Glycine max LOC100799142 (UDP-glucose 6-dehydrogenase)

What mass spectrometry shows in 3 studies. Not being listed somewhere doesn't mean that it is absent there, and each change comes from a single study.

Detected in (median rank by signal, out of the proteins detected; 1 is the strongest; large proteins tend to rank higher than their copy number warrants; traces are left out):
* radicle; #1900 of 3100 (1 study)
* root; #2800 of 5500 (1 study)
* alternative protein food; #2700 of 4300 (1 study)